Caenorhabditis elegans Protein PAT1 homolog 1 (patr-1)

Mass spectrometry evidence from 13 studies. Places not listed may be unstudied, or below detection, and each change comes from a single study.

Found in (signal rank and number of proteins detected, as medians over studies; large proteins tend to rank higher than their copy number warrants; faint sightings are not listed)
- embryo — no. 1200 of 1900 (1 study)
- whole organism — no. 2300 of 5100 (3 studies, 2300 to 3100)
- L4 larva — no. 2900 of 6000 (1 study)
- whole animal — no. 2800 of 5000 (3 studies, 2700 to 3300)
- young adult — no. 3000 of 5400 (1 study)
- whole body — no. 3400 of 5200 (3 studies, 2600 to 3400)

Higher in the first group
- day 6 vs day 0, wild type, in insoluble protein aggregates from Caenorhabditis elegans: 2-fold (n=3)
- added Sip1 vs no added chaperone, in insoluble fraction of lysate from non-synchronized hsp-17 deletion Caenorhabditis elegans heated at 37 °C: 6.8-fold (n=4)